G6PD3 – Glucose-6-phosphate 1-dehydrogenase 3, chloroplastic in Arabidopsis thaliana

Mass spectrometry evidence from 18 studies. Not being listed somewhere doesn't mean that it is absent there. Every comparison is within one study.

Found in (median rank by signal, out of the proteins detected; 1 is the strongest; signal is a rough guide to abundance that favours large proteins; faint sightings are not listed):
root | #660 of 6600 (5 studies, 240 to 750)
shoot | #1100 of 5300 (2 studies, 600 to 1600)
seedling | #1200 of 5400 (7 studies, 1000 to 3300)
cultured cells | #1600 of 4700 (2 studies, 1300 to 1900)
seedling (Arabidopsis thaliana with Actinacidiphila bryophytorum) | #1600 of 2400 (1 study)
cell suspension culture | #2500 of 4800 (1 study)

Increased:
whole seedlings of Arabidopsis thaliana Col-0 grown 3 days in the dark | 72 h white light vs 0 h (etiolated) | 2.7-fold (n=3)
whole seedlings of Arabidopsis thaliana Col-0 grown 3 days in the dark | 96 h white light vs 0 h (etiolated) | 2-fold (n=3)

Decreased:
12-day-old Arabidopsis thaliana seedlings | snap33-1 mutant vs wild type | 1.8-fold (n=3)
Arabidopsis thaliana cell suspension cultures | light-grown vs dark-grown | 2.1-fold (n=4)
Arabidopsis thaliana Col-0 plants | carbon starvation vs control with carbon | 3-fold (n=4)
Arabidopsis thaliana Col-0 plants | nitrogen starvation vs control with nitrogen | 7.5-fold (n=4)
Arabidopsis thaliana plants | nitrogen starvation vs control with nitrogen, in atg5 knockout | 5.8-fold (n=4)
Arabidopsis thaliana plants | carbon starvation vs control with carbon, in atg7 knockout | 3.4-fold (n=4); this study has 3 more such comparisons